# Nitrilase and fragile histidine triad fusion protein NitFhit (nft-1) in Caenorhabditis elegans

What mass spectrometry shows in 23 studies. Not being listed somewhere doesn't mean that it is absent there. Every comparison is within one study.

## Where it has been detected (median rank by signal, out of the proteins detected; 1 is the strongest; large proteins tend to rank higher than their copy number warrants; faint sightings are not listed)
• whole animal: rank 1600 of 4700 (4 studies, 1400 to 2300)
• dauer larva: rank 1400 of 3100 (1 study)
• embryo: rank 1200 of 1900 (1 study)
• whole organism: rank 1900 of 4500 (5 studies, 1800 to 2100)
• gravid adult: rank 1800 of 3400 (1 study)
• larva: rank 1800 of 3300 (1 study)
• whole body: rank 2300 of 5100 (7 studies, 1200 to 3500)
• young adult: rank 2400 of 5200 (2 studies, 2100 to 2800)
• L4 larva: rank 2900 of 6000 (1 study)

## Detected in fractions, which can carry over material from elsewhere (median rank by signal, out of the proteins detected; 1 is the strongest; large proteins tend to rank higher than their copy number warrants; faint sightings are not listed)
• whole-animal lysate, soluble fraction: rank 1100 of 4000 (1 study)

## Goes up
• added Sip1 vs no added chaperone [soluble fraction of lysate from non-synchronized hsp-17 deletion Caenorhabditis elegans heated at 37 °C]: 1.5× (n=4)

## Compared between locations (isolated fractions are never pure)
• gonad vs intestine, tissue pooled from five worms [Caenorhabditis elegans]: 2× lower (n=4)